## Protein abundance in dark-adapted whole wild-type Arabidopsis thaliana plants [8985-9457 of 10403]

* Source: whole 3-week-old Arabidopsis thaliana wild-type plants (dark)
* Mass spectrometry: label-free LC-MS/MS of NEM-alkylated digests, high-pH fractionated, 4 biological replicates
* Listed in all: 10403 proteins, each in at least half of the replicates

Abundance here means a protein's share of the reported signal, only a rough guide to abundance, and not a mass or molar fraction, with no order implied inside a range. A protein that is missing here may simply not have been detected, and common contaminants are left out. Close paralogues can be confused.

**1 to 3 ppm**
Coumaroyl-CoA:anthocyanidin 3-O-glucoside-6''-O-coumaroyltransferase 2 (3AT2); 4-coumarate--CoA ligase 2 (4CL2); Butanoate--CoA ligase AAE1 (AAE1); ABC transporter C family member 3 (ABCC3); ABC transporter E family member 1 (ABCE1); ABC transporter G family member 24 (ABCG24); Protein ABIL2 (ABIL2); Acetyl-CoA acetyltransferase 1 (ACCT1); Probable aminotransferase ACS12 (ACS12); Disease resistance protein ADR2 (ADR2); Delta-9 acyl-lipid desaturase 2 (ADS2); Protein argonaute 10 (AGO10); AT-hook motif nuclear-localized protein 3 (AHL3).
Actin-interacting protein 1-1 (AIP1-1); Probable phospholipid-transporting ATPase 11 (ALA11); Phospholipid-transporting ATPase 3 (ALA3); GDP-Man:Man(3)GlcNAc(2)-PP-Dol alpha-1,2-mannosyltransferase (ALG11); Protein kinase superfamily protein (AME3); Probable glutamate carboxypeptidase AMP1 (AMP1); Ubiquinol oxidase 3, mitochondrial (AOX3); Anaphase-promoting complex subunit 6 (APC6); APO RNA-binding protein (DUF794) (APO1); adenine phosphoribosyltransferase (APT2); Probable apyrase 7 (APY7); Protein ACCUMULATION AND REPLICATION OF CHLOROPLASTS 3, chloroplastic (ARC3); Auxin response factor (ARF2).
ADP-ribosylation factor-like protein 2 (ARL2); DNA-(apurinic or apyrimidinic site) endonuclease (ARP); Actin-related protein 9 (ARP9); Actin-related protein 2/3 complex subunit 2A (ARPC2A); Two-component response regulator ARR12 (ARR12); Protein ALTERED SEED GERMINATION 2 (ASG2); SET domain-containing protein (At1g01920); At1g01990 (At1g01990); Ferredoxin-like protein (At1g02180/T6A9_2); AAA-type ATPase family protein (AT1G02890); CW-type domain-containing protein (At1g02990); Major facilitator superfamily protein (At1g08900); NAD(P)-binding Rossmann-fold superfamily protein (At1g09500).
Cyclin-dependent kinase-like protein (AT1G12330); AT1G12760 protein (At1g12760); At1g13650 (At1g13650); Transmembrane emp24 domain-containing protein p24delta7 (At1g14010); At1g14170 (At1g14170); RNA-binding (RRM/RBD/RNP motifs) family protein (AT1G14340); Probable disease resistance protein At1g15890 (At1g15890); At1g16320/F3O9_12 (At1g16320); CASP-like protein 2A1 (At1g17200); Sugar transporter ERD6-like 4 (At1g19450); Probable 3-beta-hydroxysteroid-Delta(8),Delta(7)-isomerase (At1g20050); Metallo-hydrolase/oxidoreductase superfamily protein (AT1G25375); Arabinanase/levansucrase/invertase (At1g26761).
UPF0426 protein At1g28150, chloroplastic (At1g28150); F3M18.16 (At1g28400); Myosin heavy chain-like protein (AT1G28410); F1K23.9 (At1g28710); Remorin family protein (At1g30320); N-acetyl-D-glucosamine kinase (AT1G30540); Berberine bridge enzyme-like 8 (At1g30700); Berberine bridge enzyme-like 11 (At1g30730); Integral membrane HRF1 family protein (At1g30890); Myosin heavy chain-like protein (At1g32010); Patatin (At1g33270); At1g34200/F23M19.12 (At1g34200); Exostosin family protein (At1g34270).
tRNA-processing ribonuclease BN (At1g48460); Aminotransferase-like, plant mobile domain family protein (AT1G50830); Leucine-rich repeat protein kinase family protein (At1g51890); S-adenosyl-L-methionine-dependent methyltransferases superfamily protein (At1g54310); Fcf2 pre-rRNA processing protein (At1g54770); Ovule protein (At1g55205); Radical SAM superfamily protein (AT1G60230); Probable disease resistance protein At1g61300 (At1g61300); F8K4.20 protein (At1g62010); Chaperone DnaJ-domain superfamily protein (At1g62970); Disease resistance protein (TIR-NBS-LRR class) family (At1g63730); Disease resistance protein (TIR-NBS-LRR class) family (At1g63860); Intracellular protein transport protein USO1-like protein (At1g64180).
Molybdate-anion transporter (At1g64650); ADP-ribosyl cyclase/cyclic ADP-ribose hydrolase (At1g65850); Ran BP2/NZF zinc finger-like superfamily protein (At1g67325); NHL domain-containing protein (At1g70280); Cysteine-rich receptor-like protein kinase 43 (At1g70740); Pentatricopeptide repeat-containing protein At1g71210, mitochondrial (At1g71210); Chromosome-partitioning protein, putative (DUF639) (At1g71240); Inter alpha-trypsin inhibitor, heavy chain-like protein (At1g72500); Pathogenesis-related thaumatin superfamily protein (At1g73620); Probable mitochondrial adenine nucleotide transporter BTL2 (At1g78180); N-acylphosphatidylethanolamine synthase (At1g78690); DNA helicase (At1g79890); F-box domain-containing protein (At2g04235).
U-box domain-containing protein kinase family protein (At2g19410); Expressed protein (At2g20410); Serine/Threonine-kinase (At2g20495); ER lumen protein retaining receptor family protein (At2g21190); ATPase, F0/V0 complex, subunit C protein (At2g25610); At2g25720 (At2g25720); Trimethylguanosine synthase (DUF707) (AT2G28310); RNA binding (RRM/RBD/RNP motifs) family protein (AT2G28540); Protein kinase 1B (At2g28930); NAD(P)-binding Rossmann-fold superfamily protein (At2g29310); Duplicated homeodomain-like superfamily protein (AT2G38090); Ribonuclease H2 subunit C-like protein (At2g39440); Glycosyltransferase-like At2g41451 (At2g41451).
Uncharacterized protein At2g41960 (AT2G41960); Zinc ion binding protein (At2g44580); U-box domain-containing protein (At2g45920); At2g46220/T3F17.13 (At2g46220); Mitochondrial substrate carrier family protein (At2g46320); At2g47370 (At2g47370); Tetratricopeptide repeat (TPR)-like superfamily protein (At2g47440); Alpha/beta-Hydrolases superfamily protein (At2g47630); ARM repeat superfamily protein (At3g01400); ARM repeat superfamily protein (AT3G01450); Heavy metal transport/detoxification superfamily protein (At3g06130); Uncharacterized protein At3g06530 (At3g06530); PAS domain-containing protein tyrosine kinase family protein (At3g06620).
Phototropic-responsive NPH3 family protein (At3g08660); Protein yippee-like (At3g11230); Probable polyamine transporter At3g13620 (At3g13620); AT3g14070/MAG2_2 (At3g14075); Radical SAM superfamily protein (At3g19630); Amino-terminal region of chorein (AT3G20720); Expressed protein (At3g22450); Homeodomain-like superfamily protein (At3g24860); Transmembrane protein (At3g25805); Pyruvate kinase (At3g25960); At3g27200 (At3g27200); AAA-ATPase At3g28540 (At3g28540); Zinc finger CCCH domain-containing protein 43 (At3g48440).
Cytidine/deoxycytidylate deaminase family protein (At3g48540); Zinc finger CCCH domain-containing protein 44 (At3g51120); TatD related DNase (At3g52390); Integrin-linked protein kinase family (At3g59830); NADH dehydrogenase [ubiquinone] 1 alpha subcomplex assembly factor 3 (At3g60150); S-adenosyl-L-methionine-dependent methyltransferases superfamily protein (At3g60910); BPS1-like protein (At3g61500); At4g00670 (At4g00670); Protein kinase superfamily protein (At4g02630); ELKS/Rab6-interacting/CAST family protein (At4g02880); LEC14B homolog (AT4G03020); P-loop containing nucleoside triphosphate hydrolases superfamily protein (At4g04180); Uncharacterized protein At4g12070/F16J13_140 (At4g12070).
Leukocyte receptor cluster-like protein (At4g16535); 2-oxoglutarate (2OG) and Fe(II)-dependent oxygenase superfamily protein (At4g16765); Probable disease resistance protein At4g19530 (At4g19530); Berberine bridge enzyme-like 18 (At4g20820); 1-acylglycerol-3-phosphate O-acyltransferase (At4g24160); MACPF domain-containing protein At4g24290 (At4g24290); RING finger protein (At4g24590); Uncharacterized protein At4g24700 (At4g24700); AAA-ATPase At4g25835 (At4g25835); AFG1-like ATPase family protein (At4g28070); Uncharacterized GPI-anchored protein At4g28100 (At4g28100); PfkB-like carbohydrate kinase family protein (At4g28706); CRS1 / YhbY (CRM) domain-containing protein (At4g29750).
DNAse I-like superfamily protein (AT4G30900); Probable protein phosphatase 2C 60 (At4g31860); Probable receptor-like serine/threonine-protein kinase At4g34500 (At4g34500); Probable LRR receptor-like serine/threonine-protein kinase At4g36180 (At4g36180); Putative tRNA (cytidine(32)/guanosine(34)-2'-O)-methyltransferase (AT5G01230); PAN domain-containing protein At5g03700 (At5g03700); FAD synthase (At5g08340); Transmembrane protein (At5g08440); ARM-repeat/Tetratricopeptide repeat (TPR)-like protein (At5g10200); SPOC domain / Transcription elongation factor S-II protein (At5g11430); At5g11840 (At5g11840); Plastidic glucose transporter 4 (At5g16150); AT5g16950/F2K13_100 (At5g16950).
AT5g19120/T24G5_20 (At5g19120); GPI transamidase component family protein / Gaa1-like family protein (AT5G19130); At5g19300 (At5g19300); Exostosin family protein (AT5G19670); D-aminoacid aminotransferase-like PLP-dependent enzymes superfamily protein (At5g27410); Protein YIP (At5g27490); Trihelix transcription factor GTL2 (At5g28300); GDT1-like protein 3 (At5g36290); Putative F-box protein At5g39480 (At5g39480); At5g44820 (At5g44820); ADP-ribosyl cyclase/cyclic ADP-ribose hydrolase (At5g45200); Man1-Src1p-carboxy-terminal domain protein (At5g46560); Mitochondrial thiamine diphosphate carrier 2 (At5g48970).
ER membrane protein complex subunit 6 (At5g49540); Probable leucine-rich repeat receptor-like protein kinase At5g49770 (At5g49770); Cyclin-dependent protein kinase-like (AT5G50860); AT5g53310/K19E1_11 (At5g53310); Ribosomal protein L11 methyltransferase-like protein (AT5G53920); Ankyrin repeat family protein (At5g54710); Protein kinase superfamily protein (At5g56890); 28S ribosomal S34 protein (At5g58990); Probable LRR receptor-like serine/threonine-protein kinase At5g59680 (At5g59680); Probable isoaspartyl peptidase/L-asparaginase 3 (At5g61540); Microtubule-associated futsch-like protein (At5g62550); Uncharacterized protein At5g64816 (At5g64816); Transcription initiation factor TFIID subunit (At5g65540).
Chalcone-flavonone isomerase family protein (At5g66230); Leucine-rich repeat (LRR) family protein (At5g66330); BTB/POZ domain-containing protein At5g66560 (At5g66560); Basic helix-loop-helix (BHLH) DNA-binding superfamily protein (ATBHLH112); Neutral ceramidase (ATNCER1); NADPH-dependent diflavin oxidoreductase 1 (ATR3); DNA repair protein RadA-like protein (ATRADA); AT3g18370/MYF24_8 (ATSYTF); At3g56430 (ATTIM21L-2); Histone-lysine N-methyltransferase ATXR2 (ATXR2); Chaperone DnaJ-domain superfamily protein (AUXILIN-LIKE7); Probable beta-1,3-galactosyltransferase 14 (B3GALT14); Homeobox protein BEL1 homolog (BEL1).
Beta glucosidase 17 (BGLU17); Beta-glucosidase 22 (BGLU22); Bromodomain 4 (BRD4); Cytochrome P450, family 81, subfamily H, polypeptide 1 (C7A10.50); poly(A)-specific ribonuclease (CAF1J); Protein kinase superfamily protein (CBC1); Calmodulin-binding protein 60 C (CBP60C); Calmodulin-binding protein 60 D (CBP60D); DUF21 domain-containing protein At4g14230 (CBSDUF2); Vacuolar fusion protein CCZ1 homolog B (CCZ1B); Cell division cycle 48C (CDC48C); Cyclin-dependent kinase E-1 (CDKE-1); Phosphatidate cytidylyltransferase 4, chloroplastic (CDS4).
Receptor protein-tyrosine kinase CEPR2 (CEPR2); Very-long-chain aldehyde decarbonylase CER3 (CER3); ATP-dependent RNA helicase (CFL1); Choline transporter protein 1 (CHER1); Chromatin-remodeling protein 11 (CHR11); CBL-interacting serine/threonine-protein kinase 10 (CIPK10); Casein kinase II subunit alpha-1 (CKA1); Putative casein kinase II subunit beta-4 (CKB4); Histidine kinase CKI1 (CKI1); Casein kinase 1-like protein 11 (CKL11); Chlorophyllase-2 (CLH2); Chaperone protein ClpB1 (CLPB1); CRT (Chloroquine-resistance transporter)-like transporter 2 (CLT2).
Probable calcium-binding protein CML23 (CML23); RING-type E3 ubiquitin transferase (CMPG1); CDPK-related kinase 1 (CRK1); CDPK-related kinase 4 (CRK4); COP9 signalosome complex subunit 5b (CSN5B); Protein kinase superfamily protein (CST); P-loop containing nucleoside triphosphate hydrolases superfamily protein (CTF18); Cullin-3B (CUL3B); 3-ketoacyl-CoA synthase 6 (CUT1); Cyclin-U1-1 (CYCU1-1); Cytochrome P450 family protein (CYP702A1); Cytochrome P450 71B2 (CYP71B2); Cytochrome P450 71B22 (CYP71B22).
Cytochrome P450 71B36 (CYP71B36); Cytochrome P450, family 96, subfamily A, polypeptide 5 (CYP96A5); RING-type E3 ubiquitin transferase (DAL1); At3g17830 (DJA4); Disease resistance-like protein DSC2 (DSC2); Protein DETOXIFICATION 33 (DTX33); Basic-leucine zipper (BZIP) transcription factor family protein (EEL); Probable ethanolamine kinase (EMB1187); Ribonuclease II family protein (EMB2763); E3 ubiquitin ligase (EMB2771); Equilibrative nucleotide transporter 1 (ENT1); Polynucleotidyl transferase, ribonuclease H-like superfamily protein (ERI-1); Protein ESMERALDA 1 (ESMD1).
Expansin-like A2 (EXLA2); Expansin-A22 (EXPA22); Expansin-A4 (EXPA4); Zinc knuckle (CCHC-type) family protein (F22J12_30); Stress response NST1-like protein (DUF1645) (F26K9_60); Transmembrane protein (F28O9.250); At1g22850/F29G20_19 (F29G20.19); rRNA methylase-like protein (F8M21_280); Putative 1-phosphatidylinositol-3-phosphate 5-kinase FAB1C (FAB1C); ATP-dependent RNA helicase DEAH13 (FAS4); Berberine bridge enzyme-like 4 (FOX2); FT-interacting protein 3 (FTIP3); Transducin/WD40 repeat-like superfamily protein (FY).
Glutamyl-tRNA(Gln) amidotransferase subunit C, chloroplastic/mitochondrial (GATC); Gamma-tubulin complex component (GCP4); ceramide glucosyltransferase (GCS); Mediator of RNA polymerase II transcription subunit 13 (GCT); Glutamine--fructose-6-phosphate aminotransferase [isomerizing] 1 (GFAT1); Geranylgeranyl transferase type-1 subunit beta (GGB); Gamma-glutamyl peptidase 3 (GGP3); UDP-N-acetylglucosamine diphosphorylase 2 (GLCNAC1PUT2); Glycosylinositol phosphorylceramide mannosyl transferase 1 (GMT1); Glucose-6-phosphate/phosphate translocator 1, chloroplastic (GPT1); Homeobox protein HAT3.1 (HAT3.1); Histone deacetylase 15 (HDA15); RNA-binding KH domain-containing protein (HEN4).
Myb-like transcription factor family protein (HHO3); 3-hydroxy-3-methylglutaryl-coenzyme A reductase 1 (HMG1); ERAD-associated E3 ubiquitin-protein ligase HRD1A (HRD1A); Heat stress transcription factor A-5 (HSFA5); O-methyltransferase family protein (IGMT2); Transcriptional elongation regulator MINIYO (IYO); Protein TIFY (JAZ10); Lysine-specific demethylase JMJ27 (JMJ27); Lysine-specific demethylase JMJ29 (JMJ29); Probable 3-ketoacyl-CoA synthase 14 (KCS14); 3-ketoacyl-CoA synthase 9 (KCS9); Serine/threonine-protein kinase KIPK2 (KIPK2); Laccase-11 (LAC11).
Probable glutamate carboxypeptidase LAMP1 (LAMP1); Receptor like protein kinase S.2 (LECRKS2); ditrans,polycis-polyprenyl diphosphate synthase [(2E,6E)-farnesyldiphosphate specific] (LEW1); Lon protease homolog, mitochondrial (LON4); Protein LOW PHOTOSYNTHETIC EFFICIENCY 1, chloroplastic (LPE1); Non-specific lipid-transfer protein 3 (LTP3); DNA-binding HORMA family protein (MAD2); Vesicle docking protein (MAG2-interacting); Formin-like protein (MBK20.20); Protein MID1-COMPLEMENTING ACTIVITY 1 (MCA1); At5g55620 (MDF20.6); Mediator of RNA polymerase II transcription subunit 19a (MED19A); Mediator of RNA polymerase II transcription subunit 22a (MED22A).
Mediator of RNA polymerase II transcription subunit 33B (MED33B); RNA helicase (MEE29); Methylesterase 9 (MES9); AP2/B3-like transcriptional factor family protein (MGO3.11); Proteinase inhibitor I25, cystatin, conserved region (MHM17.2); At1g07030 (MIT2); At5g57270 (MJB24.8); non-specific serine/threonine protein kinase (MKD1); Disease resistance protein (TIR-NBS-LRR class) family (MLF18.50); MLO-like protein 8 (MLO8); RNA-binding (RRM/RBD/RNP motifs) family protein (MNJ7.21); Mitochondrial pyruvate carrier 3 (MPC3); Microfibril-associated protein-like (MPI7.7).
mitogen-activated protein kinase (MPK20); Leucine-rich repeat protein kinase family protein (MQN23.19); Basic leucine zipper transcription factor (MRH10.19); At5g23850 (MRO11.11); WD-40 repeat-containing protein MSI3 (MSI3); WD-40 repeat-containing protein MSI5 (MSI5); Acyl carrier protein 2, mitochondrial (MTACP2); RNA-binding (RRM/RBD/RNP motifs) family protein (MTE17.27); Programmed cell death 2 C-terminal domain-containing protein (MXK3.5); At5g40020 (MYH19.180); Myosin-binding protein 3 (MYOB3); NAC domain-containing protein 79 (NAC079); Nicotianamine synthase 3 (NAS3).
Nucleobase-ascorbate transporter 12 (NAT12); NADH-ubiquinone oxidoreductase chain 2 (ND2); Kinetochore protein NDC80 homolog (NDC80); Protein NETWORKED 2C (NET2C); Nuclear transcription factor Y subunit C-2 (NFYC2); AP2/B3-like transcriptional factor family protein (NGA3); Sodium/proton antiporter 1 (NHD1); Bifunctional nitrilase/nitrile hydratase NIT4 (NIT4); Notchless protein homolog (NLE1); S-adenosyl-L-methionine-dependent methyltransferases superfamily protein (NOP2B); Protein NRT1/ PTR FAMILY 6.3 (NPF6.3); Protein NRT1/ PTR FAMILY 8.3 (NPF8.3); At5g43050 (NPQ6).
Metal transporter Nramp4 (NRAMP4); Disease resistance protein (CC-NBS-LRR class) family (NRG11); DNA-directed RNA polymerases II, IV and V subunit 6A (NRPB6A); High affinity nitrate transporter 2.7 (NRT2.7); Endonuclease III homolog 1, chloroplastic (NTH1); Endonuclease III homolog 2, chloroplastic (NTH2); Protein OBERON 2 (OBE2); OSBP(Oxysterol binding protein)-related protein 2B (ORP2B); Lipase-like PAD4 (PAD4); Probable protein S-acyltransferase 19 (PAT19); PBS1-like 1 (PBL1); Probable serine/threonine-protein kinase PBL8 (PBL8); Pentatricopeptide repeat-containing protein At3g29230 (PCMP-E27).
Pentatricopeptide repeat-containing protein At3g22150, chloroplastic (PCMP-E95); Pentatricopeptide repeat-containing protein At1g59720, chloroplastic/mitochondrial (PCMP-H51); Pentatricopeptide repeat-containing protein At3g57430, chloroplastic (PCMP-H81); Integral membrane TerC family protein (PDE149); Peroxidase 14 (PER14); Peroxisome biogenesis protein 7 (PEX7); ATP-dependent 6-phosphofructokinase 3 (PFK3); ATP-dependent 6-phosphofructokinase 4, chloroplastic (PFK4); Phytochrome B (Phytochrome); Protein PIN-LIKES 3 (PILS3); Auxin efflux carrier component (PIN7); Phosphatidylinositol 4-phosphate 5-kinase 5 (PIP5K5); Phosphatidylinositol 4-phosphate 5-kinase 7 (PIP5K7).
RING/U-box superfamily protein (PIR1); Plant intracellular Ras-group-related LRR protein 1 (PIRL1); Plant intracellular Ras-group-related LRR protein 8 (PIRL8); Phosphoinositide phospholipase C 1 (PLC1); Polyol transporter 5 (PLT5); Pectinesterase 1 (PME1); Pectinesterase inhibitor 12 (PMEI12); Polyribonucleotide nucleotidyltransferase 2, mitochondrial (PNP2); Polymerase gamma 1 (POLGAMMA1); Polymerase gamma 2 (POLGAMMA2); Potassium transporter 3 (POT3); Potassium transporter 8 (POT8); Proline dehydrogenase 1, mitochondrial (POX1).
Serine/threonine-protein phosphatase PP2A-4 catalytic subunit (PP2A4); Serine/threonine protein phosphatase 2A 55 kDa regulatory subunit B alpha isoform (PP2AB1); Probable protein phosphatase 2C 42 (PP2C42); Probable protein phosphatase 2C 33 (PPC6-1); Proteinaceous RNase P 3 (PRORP3); Pre-mRNA-processing protein 40B (PRP40B); Phosphatidylserine decarboxylase proenzyme 1, mitochondrial (PSD1); U-box domain-containing protein 39 (PUB39); Mitochondrial uncoupling protein 3 (PUMP3); Ras-related protein RABA5a (RABA5A); Ras-related protein RABE1e (RABE1E); Protein RALF-like 33 (RALFL33); Lysine-specific demethylase REF6 (REF6).
Rho GTPase-activating protein REN1 (REN1); Protein RETICULATA-RELATED 6, chloroplastic (RER6); Copine (Calcium-dependent phospholipid-binding protein) family (RGLG5); P-loop containing nucleoside triphosphate hydrolases superfamily protein (RH17); DEAD-box ATP-dependent RNA helicase 32 (RH32); Pre-mRNA-splicing factor ATP-dependent RNA helicase DEAH10 (RID1); Probable LRR receptor-like serine/threonine-protein kinase RKF3 (RKF3); Related to KPC1 (RKP); Replication protein A 70 kDa DNA-binding subunit D (RPA1D); Large ribosomal subunit protein P2w (RPP2D); Probable disease resistance RPP8-like protein 2 (RPP8L2); Small ribosomal subunit protein eS17y (RPS17B); Small ribosomal subunit protein eS17w (RPS17D).
Protein RETARDED ROOT GROWTH-LIKE (RRL); Rhamnogalacturonan I rhamnosyltransferase 1 (RRT2); GTP diphosphokinase (RSH1); RNAse THREE-like protein 3 (RTL3); Protein REVEILLE 2 (RVE2); HYPERSENSITIVE TO PI STARVATION 4 (SAB); Phosphoinositide phosphatase SAC5 (SAC5); Senescence-associated protein 13 (SAG13); Sphinganine C4-monooxygenase 1 (SBH1); Subtilisin-like protease SBT3.3 (SBT3.3); Scarecrow-like protein 1 (SCL1); Serine carboxypeptidase-like 13 (SCPL13); Serine carboxypeptidase-like 3 (scpl3).
Serine carboxypeptidase-like 5 (SCPL5); G-type lectin S-receptor-like serine/threonine-protein kinase SD1-1 (SD11); Protein SEH1 (SEH1); Sugar transporter ERD6-like 17 (SFP1); Tetratricopeptide repeat (TPR)-like superfamily protein (SKI3); UPSTREAM OF FLC protein (DUF966) (SOK2); Serine/threonine-protein kinase SRK2I (SRK2I); Probable sulfate transporter 3.3 (SULTR3;3); Sucrose synthase (SUS2); Histone-lysine N-methyltransferase, H3 lysine-9 specific SUVH3 (SUVH3); Protein SLOW WALKER 1 (SWA1); Pulmonary surfactant-associated protein B (T18N14.110); At1g23205 (T26J12.3).
Probable aminotransferase TAT3 (TAT3); Protein trichome birefringence-like 10 (TBL10); Protein trichome birefringence-like 32 (TBL32); TATA-box-binding protein 2 (TBP2); Tonoplast dicarboxylate transporter (TDT); Protein TRACHEARY ELEMENT DIFFERENTIATION-RELATED 6 (TED6); Protein TRIGALACTOSYLDIACYLGLYCEROL 1, chloroplastic (TGD1); THO complex subunit 3 (THO3); Bifunctional dihydrofolate reductase-thymidylate synthase 1 (THY-1); DNA polymerase epsilon catalytic subunit (TIL1); Mitochondrial import inner membrane translocase subunit TIM10 (TIM10); Translocase of inner mitochondrial membrane 23 (TIM23-1); Transmembrane 9 superfamily member 9 (TMN9).
Alkaline ceramidase TOD1 (TOD1); Serine/threonine-protein kinase TOUSLED (TOUSLED); Trehalose-phosphate phosphatase A (TPPA); Heat shock protein DnaJ with tetratricopeptide repeat-containing protein (TPR15); Topless-related protein 3 (TPR3); tRNA/rRNA methyltransferase (SpoU) family protein (TRM3); Ubiquitin carboxyl-terminal hydrolase 23 (UBP23); Ubiquitin carboxyl-terminal hydrolase 5 (UBP5); Ubiquitin carboxyl-terminal hydrolase 9 (UBP9); UDP-glycosyltransferase 73C6 (UGT73C6); UDP-glycosyltransferase 89A2 (UGT89A2); Vacuolar protein sorting 26B (VPS26B); Wall-associated receptor kinase 3 (WAK3).
E3 ubiquitin-protein ligase WAVH1 (WAVH1); COMPASS-like H3K4 histone methylase component WDR5A (WDR5A); Protein WEAK CHLOROPLAST MOVEMENT UNDER BLUE LIGHT-like 1 (WEL1); P-loop containing nucleoside triphosphate hydrolases superfamily protein (XIJ); 5'-3' exoribonuclease (XRN2).